**ACSL3, long-chain-fatty-acid--CoA ligase in Sus scrofa**

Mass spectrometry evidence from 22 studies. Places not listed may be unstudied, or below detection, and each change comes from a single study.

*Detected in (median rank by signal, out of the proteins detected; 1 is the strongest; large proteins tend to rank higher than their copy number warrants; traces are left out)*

jejunum  rank 180 of 1300 (1 study)
anterior pituitary cells  rank 500 of 6400 (1 study)
oocytes  rank 260 of 1700 (1 study)
pancreatic ductal organoids  rank 930 of 8300 (1 study)
jejunum  rank 640 of 3500 (1 study)
IPEC-J2 cells (Sus scrofa with Salmonella enterica)  rank 540 of 2100 (1 study)
duodenum  rank 720 of 3500 (1 study)
IPEC-J2 cells  rank 560 of 2000 (1 study)
caudate nucleus  rank 1300 of 5100 (1 study)
pituitary gland  rank 1500 of 6400 (1 study)
breast  rank 900 of 2200 (1 study)
stomach pylorus  rank 1100 of 3000 (1 study)
liver  rank 1200 of 3700 (2 studies, 1100 to 1300)
stomach fundus  rank 1000 of 2400 (1 study)
longissimus dorsi muscle  rank 1900 of 5100 (1 study)
cerebral cortex  rank 1900 of 4600 (1 study)
granulosa cells  rank 1900 of 3700 (2 studies, 970 to 2800)
endometrium  rank 2300 of 5100 (1 study)
skeletal muscle  rank 1800 of 3000 (1 study)
pancreas  rank 2800 of 6500 (2 studies, 2400 to 3300)
right atrium  rank 3100 of 5200 (1 study)
right ventricle  rank 3100 of 5000 (1 study)
left atrium  rank 3200 of 5200 (1 study)

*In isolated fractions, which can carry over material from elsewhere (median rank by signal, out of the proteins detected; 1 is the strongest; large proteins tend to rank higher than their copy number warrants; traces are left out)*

milk, extracellular vesicles  rank 15 of 280 (1 study)
liver, microsomes  rank 360 of 1800 (1 study)
seminal plasma, extracellular vesicles  rank 410 of 1700 (1 study)

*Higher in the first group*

6 months vs 0 months old, large-body Lijiang pigs [longissimus dorsi muscle of large-body Lijiang pigs]: 1.8x (n=3)
6 months vs 0 months old, small-body Lijiang pigs [longissimus dorsi muscle of small-body Lijiang pigs]: 1.7x (n=3)

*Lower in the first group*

PEDV infection vs uninfected control [jejunum of 7-day-old piglets]: 14x (n=7)